== BT_2052, Putative membrane protein, Bacteroides thetaiotaomicron [Q8A634] ==

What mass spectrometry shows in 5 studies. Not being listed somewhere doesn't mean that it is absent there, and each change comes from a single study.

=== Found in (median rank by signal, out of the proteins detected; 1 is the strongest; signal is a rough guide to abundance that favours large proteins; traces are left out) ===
  cultured cells; no. 240 of 1900 (4 studies, 120 to 890)
  cultured cells (Bacteroides thetaiotaomicron with Agathobacter rectalis); no. 290 of 2000 (1 study)

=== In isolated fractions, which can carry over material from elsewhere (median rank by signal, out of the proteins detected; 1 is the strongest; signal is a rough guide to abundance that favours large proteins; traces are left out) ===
  cultured cells, membranes; no. 42 of 3200 (1 study)

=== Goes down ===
  egg-white protein vs yeast protein as sole carbon source [Bacteroides thetaiotaomicron VPI-5482 cultures in minimal medium]: 1.7x (n=4)
  BT1221 (G6PDH) deletion vs wild type [whole cells of Bacteroides thetaiotaomicron VPI-5482]: 2x (n=6)